**Whole-cell proteome of mouse GT1-7 hypothalamic GnRH neuron cells [1-279 of 4188]**

GT1-7 is an immortalized cell line derived from mouse hypothalamic neurons that make gonadotropin-releasing hormone (GnRH), the peptide that drives the reproductive axis and the onset of puberty. This page covers the total cell extract of unmodified parental GT1-7 cells. The cells served as the reference in a study of how the RNA-binding ubiquitin ligase Mkrn3 influences the Gnrh1 precursor protein.

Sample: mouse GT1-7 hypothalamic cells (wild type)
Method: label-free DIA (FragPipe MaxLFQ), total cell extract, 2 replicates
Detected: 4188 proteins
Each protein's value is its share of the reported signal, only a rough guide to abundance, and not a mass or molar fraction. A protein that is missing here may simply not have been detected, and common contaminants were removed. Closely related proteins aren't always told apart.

| Gene | Amount (%) | Found in |
| --- | --- | --- |
| H3c2 | 5.9 | 2/2 |
| Actb | 3 | 2/2 |
| H2ac4 | 2.5 | 2/2 |
| H4c1 | 2.5 | 2/2 |
| H2bc26 | 1.4 | 2/2 |
| H1-4 | 1.3 | 2/2 |
| H1-2 | 1.3 | 2/2 |
| H2bc18 | 1.3 | 2/2 |
| Vim | 1.2 | 2/2 |
| H1-1 | 1.1 | 2/2 |
| H2az1 | 0.86 | 2/2 |
| Hist2h2aa1 | 0.84 | 2/2 |
| H2ax | 0.7 | 2/2 |
| H1-5 | 0.62 | 2/2 |
| Slc25a5 | 0.59 | 2/2 |
| H1-3 | 0.59 | 2/2 |
| Mdh2 | 0.56 | 2/2 |
| Hspa8 | 0.56 | 2/2 |
| Gapdh | 0.55 | 2/2 |
| Calr | 0.5 | 2/2 |
| Eef1a1 | 0.44 | 2/2 |
| Hnrnpa2b1 | 0.42 | 2/2 |
| Tuba3a | 0.42 | 2/2 |
| Hspa5 | 0.42 | 2/2 |
| Hsp90b1 | 0.37 | 2/2 |
| Prpf19 | 0.35 | 2/2 |
| Rbm3 | 0.35 | 2/2 |
| Ppia | 0.33 | 2/2 |
| Hsp90ab1 | 0.32 | 2/2 |
| Pdia3 | 0.32 | 2/2 |
| Hsp90aa1 | 0.31 | 2/2 |
| Hnrnpa1 | 0.29 | 2/2 |
| Hspe1 | 0.28 | 2/2 |
| Hnrnpu | 0.28 | 2/2 |
| Atp5f1b | 0.28 | 2/2 |
| Psap | 0.26 | 2/2 |
| Tubb5 | 0.25 | 2/2 |
| Atp5f1a | 0.25 | 2/2 |
| Hspd1 | 0.24 | 2/2 |
| P4hb | 0.24 | 2/2 |
| Rps27a | 0.22 | 2/2 |
| Mif | 0.22 | 2/2 |
| Got2 | 0.22 | 2/2 |
| Sod1 | 0.21 | 2/2 |
| Vdac1 | 0.21 | 2/2 |
| Hnrnpa3 | 0.21 | 2/2 |
| Vrk1 | 0.2 | 2/2 |
| Lgals1 | 0.19 | 2/2 |
| Hspa9 | 0.19 | 2/2 |
| Msn | 0.19 | 2/2 |
| Cryab | 0.19 | 2/2 |
| Lmna | 0.19 | 2/2 |
| Slc25a4 | 0.18 | 2/2 |
| Tpm3 | 0.18 | 2/2 |
| Tuba1b | 0.18 | 2/2 |
| Ywhae | 0.18 | 2/2 |
| Hnrnpf | 0.18 | 2/2 |
| Pkm | 0.17 | 2/2 |
| Cox5a | 0.17 | 2/2 |
| Hnrnpd | 0.17 | 2/2 |
| Lamp2 | 0.16 | 2/2 |
| Hnrnpk | 0.16 | 2/2 |
| Vdac2 | 0.16 | 2/2 |
| Slc25a3 | 0.16 | 2/2 |
| Ran | 0.16 | 2/2 |
| Srsf3 | 0.15 | 2/2 |
| Actg1 | 0.15 | 2/2 |
| Hnrnpl | 0.15 | 2/2 |
| Pgk1 | 0.15 | 2/2 |
| Ctsd | 0.15 | 2/2 |
| Atp2a2 | 0.14 | 2/2 |
| Mcm6 | 0.14 | 2/2 |
| Cyb5r3 | 0.14 | 2/2 |
| Cycs | 0.14 | 2/2 |
| Eno1 | 0.14 | 2/2 |
| Prdx4 | 0.14 | 2/2 |
| Srsf6 | 0.14 | 2/2 |
| Srsf7 | 0.14 | 2/2 |
| Rps20 | 0.14 | 2/2 |
| Sfpq | 0.14 | 2/2 |
| Pdia6 | 0.13 | 2/2 |
| Ppib | 0.13 | 2/2 |
| Gpnmb | 0.13 | 2/2 |
| Cs | 0.13 | 2/2 |
| Capg | 0.13 | 2/2 |
| Hnrnpm | 0.13 | 2/2 |
| Hmgb1 | 0.13 | 2/2 |
| Ywhaz | 0.13 | 2/2 |
| Prdx1 | 0.13 | 2/2 |
| Atp1a1 | 0.13 | 2/2 |
| Fhl1 | 0.13 | 2/2 |
| Shmt2 | 0.13 | 2/2 |
| Actn4 | 0.12 | 2/2 |
| Erh | 0.12 | 2/2 |
| Oat | 0.12 | 2/2 |
| Rps16 | 0.12 | 2/2 |
| Cox6b1 | 0.12 | 2/2 |
| Atp5po | 0.12 | 2/2 |
| Alyref | 0.12 | 2/2 |
| Nono | 0.12 | 2/2 |
| Idh2 | 0.11 | 2/2 |
| Hnrnph2 | 0.11 | 2/2 |
| Ncl | 0.11 | 2/2 |
| Grn | 0.11 | 2/2 |
| Ldha | 0.11 | 2/2 |
| Mtatp8 | 0.11 | 2/2 |
| Hnrnpab | 0.11 | 2/2 |
| Phb2 | 0.11 | 2/2 |
| Ctsa | 0.11 | 2/2 |
| Rps25 | 0.11 | 2/2 |
| Vdac3 | 0.11 | 2/2 |
| Pelp1 | 0.11 | 2/2 |
| Aldoa | 0.11 | 2/2 |
| Rps23 | 0.11 | 2/2 |
| Cox4i1 | 0.11 | 2/2 |
| Nme2 | 0.11 | 2/2 |
| Calu | 0.11 | 2/2 |
| Ganab | 0.11 | 2/2 |
| Rplp1 | 0.1 | 2/2 |
| Rps2 | 0.1 | 2/2 |
| Ptbp1 | 0.1 | 2/2 |
| Npm1 | 0.1 | 2/2 |
| Tpm4 | 0.1 | 2/2 |
| Rpl14 | 0.1 | 2/2 |
| Rps14 | 0.1 | 2/2 |
| Hnrnpc | 0.1 | 2/2 |
| Rpl7a | 0.1 | 2/2 |
| Ddx5 | 0.1 | 2/2 |
| Fn1 | 0.1 | 2/2 |
| Rps18 | 0.1 | 2/2 |
| Uba52 | 0.099 | 2/2 |
| Ddx39b | 0.099 | 2/2 |
| Vcp | 0.097 | 2/2 |
| Rps3a | 0.096 | 2/2 |
| Rps11 | 0.096 | 2/2 |
| Sumo2 | 0.095 | 2/2 |
| Lrrc59 | 0.095 | 2/2 |
| Dynll1 | 0.095 | 2/2 |
| Rps5 | 0.095 | 2/2 |
| Phb1 | 0.095 | 2/2 |
| Rps8 | 0.095 | 2/2 |
| Fus | 0.094 | 2/2 |
| Rpl13 | 0.094 | 2/2 |
| Itgb1 | 0.094 | 2/2 |
| Srsf1 | 0.092 | 2/2 |
| Pgrmc1 | 0.091 | 2/2 |
| Pcna | 0.091 | 2/2 |
| Rpl3 | 0.09 | 2/2 |
| Gnb2 | 0.09 | 2/2 |
| Rps4x | 0.09 | 2/2 |
| Atp5pb | 0.09 | 2/2 |
| Glg1 | 0.089 | 2/2 |
| Ftl1 | 0.089 | 2/2 |
| Acta1 | 0.089 | 2/2 |
| Cox6c | 0.089 | 2/2 |
| Itga3 | 0.089 | 2/2 |
| Canx | 0.089 | 2/2 |
| P4ha1 | 0.088 | 2/2 |
| Lmnb1 | 0.087 | 2/2 |
| Cyb5b | 0.087 | 2/2 |
| Prkcsh | 0.087 | 2/2 |
| Eif4a1 | 0.087 | 2/2 |
| Glud1 | 0.085 | 2/2 |
| Rpl6 | 0.085 | 2/2 |
| Cfl1 | 0.085 | 2/2 |
| Rps19 | 0.085 | 2/2 |
| Rpl18 | 0.084 | 2/2 |
| Flna | 0.084 | 2/2 |
| H1-0 | 0.084 | 2/2 |
| Etfb | 0.084 | 2/2 |
| Rpl22 | 0.084 | 2/2 |
| Rpl21 | 0.083 | 2/2 |
| Etfa | 0.083 | 2/2 |
| Rbmxl1 | 0.083 | 2/2 |
| Snrpb | 0.082 | 2/2 |
| Tpm1 | 0.082 | 2/2 |
| Ctsb | 0.082 | 2/2 |
| Snrpd3 | 0.082 | 2/2 |
| Rpl30 | 0.082 | 2/2 |
| Phgdh | 0.081 | 2/2 |
| Eef2 | 0.081 | 2/2 |
| Ptma | 0.081 | 2/2 |
| Atp1b1 | 0.081 | 2/2 |
| Rpl11 | 0.08 | 2/2 |
| Pdha1 | 0.079 | 2/2 |
| Atp5pd | 0.079 | 2/2 |
| Kiaa1671 | 0.079 | 1/2 |
| Tardbp | 0.078 | 2/2 |
| Rpl27a | 0.078 | 2/2 |
| Ybx1 | 0.077 | 2/2 |
| Lrpap1 | 0.077 | 2/2 |
| Txndc5 | 0.077 | 2/2 |
| Emd | 0.076 | 2/2 |
| Myl6 | 0.075 | 2/2 |
| Rps10 | 0.075 | 2/2 |
| Cbx3 | 0.074 | 2/2 |
| Taldo1 | 0.074 | 2/2 |
| Snrpd1 | 0.074 | 2/2 |
| H2-D1 | 0.074 | 2/2 |
| Rpsa | 0.074 | 2/2 |
| Lman1 | 0.074 | 2/2 |
| Rack1 | 0.074 | 2/2 |
| Rpl27 | 0.074 | 2/2 |
| Vapa | 0.073 | 2/2 |
| Mcm7 | 0.073 | 2/2 |
| Hk1 | 0.072 | 2/2 |
| Snrpd2 | 0.072 | 2/2 |
| Ckap4 | 0.072 | 2/2 |
| Dhx9 | 0.072 | 2/2 |
| Snrpe | 0.071 | 2/2 |
| Rps17 | 0.07 | 2/2 |
| Mcm4 | 0.07 | 2/2 |
| Rpl10a | 0.07 | 2/2 |
| Rpl35 | 0.07 | 2/2 |
| Timm44 | 0.07 | 2/2 |
| Prkar1a | 0.07 | 2/2 |
| Pgam1 | 0.069 | 2/2 |
| Erp29 | 0.069 | 2/2 |
| Tpp1 | 0.069 | 2/2 |
| Rpl10 | 0.069 | 2/2 |
| Rpl5 | 0.068 | 2/2 |
| Npc2 | 0.068 | 2/2 |
| Slc3a2 | 0.068 | 2/2 |
| Rpl32 | 0.068 | 2/2 |
| Ebp | 0.068 | 2/2 |
| Eef1g | 0.068 | 2/2 |
| Iap | 0.068 | 2/2 |
| Aifm1 | 0.067 | 2/2 |
| Timm13 | 0.067 | 2/2 |
| S100a10 | 0.067 | 2/2 |
| Rps13 | 0.067 | 2/2 |
| Aco2 | 0.067 | 2/2 |
| Lamp1 | 0.067 | 2/2 |
| Rps29 | 0.067 | 2/2 |
| Hmgb2 | 0.066 | 2/2 |
| Cltc | 0.066 | 2/2 |
| Tkt | 0.066 | 2/2 |
| Stom | 0.066 | 2/2 |
| Rab35 | 0.066 | 2/2 |
| Vat1 | 0.065 | 2/2 |
| Pdhb | 0.065 | 2/2 |
| Rpl4 | 0.065 | 2/2 |
| Rpl12 | 0.065 | 2/2 |
| Srsf2 | 0.064 | 2/2 |
| Rpl7 | 0.064 | 2/2 |
| Rpl23a | 0.064 | 2/2 |
| Rps12 | 0.064 | 2/2 |
| Elavl1 | 0.064 | 2/2 |
| Rpl38 | 0.064 | 2/2 |
| Hyou1 | 0.064 | 2/2 |
| Rab7a | 0.064 | 2/2 |
| Khdrbs1 | 0.064 | 2/2 |
| Rpl26 | 0.063 | 2/2 |
| Rab14 | 0.063 | 2/2 |
| Hspa4 | 0.063 | 2/2 |
| Myof | 0.063 | 2/2 |
| Lima1 | 0.063 | 2/2 |
| Ywhag | 0.062 | 2/2 |
| Mcm2 | 0.062 | 2/2 |
| Stmn1 | 0.062 | 2/2 |
| Prdx2 | 0.062 | 2/2 |
| Rps3 | 0.062 | 2/2 |
| Tubb4a | 0.062 | 2/2 |
| Rpl17 | 0.061 | 2/2 |
| Rpl15 | 0.061 | 2/2 |
| Rtn4 | 0.061 | 2/2 |
| Bcap31 | 0.061 | 2/2 |
| Rps6 | 0.061 | 2/2 |
| Rpl18a | 0.061 | 2/2 |
| Actn1 | 0.061 | 2/2 |
| Rps21 | 0.06 | 2/2 |
| Rps15a | 0.06 | 2/2 |
| Ywhaq | 0.06 | 2/2 |
| Rpn1 | 0.06 | 2/2 |
| Cox6a1 | 0.06 | 2/2 |
| Mydgf | 0.06 | 2/2 |
| Mfge8 | 0.06 | 2/2 |
| Rhoa | 0.059 | 2/2 |
| P4ha2 | 0.059 | 2/2 |

Core and linker histones dominate the top of the list, which is typical of a whole-cell extract that includes chromatin. The remaining high-ranking proteins are general ones: cytoplasmic actin, vimentin, chaperones of the cytosol, ER and mitochondria, and heterogeneous nuclear ribonucleoproteins.